non-specific serine/threonine protein kinase (braf), Danio rerio

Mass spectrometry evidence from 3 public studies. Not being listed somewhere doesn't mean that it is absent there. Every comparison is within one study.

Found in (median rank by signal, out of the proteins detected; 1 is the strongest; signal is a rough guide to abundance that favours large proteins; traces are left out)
PAC2 cells | rank 1100 of 6400 (1 study)
embryo | rank 2700 of 7700 (1 study)
larva | rank 2500 of 6000 (1 study)